## Rattus norvegicus RNA uridylyltransferase (Tut7)

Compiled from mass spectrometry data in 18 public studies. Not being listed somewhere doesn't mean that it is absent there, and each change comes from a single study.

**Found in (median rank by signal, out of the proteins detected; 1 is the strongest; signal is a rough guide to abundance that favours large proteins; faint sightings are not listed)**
• INS-1E cells [rank 1400 of 10000 (1 study)]
• NR8383 cells [rank 1700 of 6000 (1 study)]
• liver [rank 2100 of 3700 (7 studies, 820 to 2400)]
• bone marrow mesenchymal stromal cells [rank 3000 of 7300 (1 study)]
• INS-1 cells [rank 3100 of 5000 (1 study)]
• heart primordium [rank 3800 of 7200 (1 study)]
• primitive heart tube [rank 3800 of 7100 (1 study)]
• frontal cortex [rank 3700 of 6700 (1 study)]
• spinal cord [rank 3800 of 7100 (1 study)]
• heart [rank 4000 of 6700 (1 study)]
• glomerulus [rank 4100 of 6200 (1 study)]

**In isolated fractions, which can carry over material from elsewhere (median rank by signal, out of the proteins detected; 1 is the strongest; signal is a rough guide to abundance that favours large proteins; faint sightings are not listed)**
• INS-1E cells, cytoplasm [rank 990 of 6800 (1 study)]
• INS-1E cells, membranes [rank 1700 of 9300 (1 study)]
• INS-1E cells, nucleus [rank 2200 of 9300 (1 study)]

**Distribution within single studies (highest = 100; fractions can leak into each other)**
• fractions of INS-1E cells: cytoplasm 100, whole 51, membranes 39, nucleus 32

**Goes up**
• morphine (10 mg/kg daily, 10 days) vs saline control — liver microsomal fraction of adult male Wistar rats — 1.6-fold (n=3)

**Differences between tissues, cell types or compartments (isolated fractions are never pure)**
• cytoplasm vs total lysate — Rattus norvegicus INS-1E cells — 1.5-fold higher (n=3)
• membrane fraction vs total lysate — Rattus norvegicus INS-1E cells — 1.6-fold lower (n=3)
• nucleus vs total lysate — Rattus norvegicus INS-1E cells — 1.7-fold lower (n=3)

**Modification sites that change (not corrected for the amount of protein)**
• S705 phosphorylation (D3ZKR9): hyperosmotic stress vs untreated — differentiated rat L6 myotubes — 2-fold higher (n=3)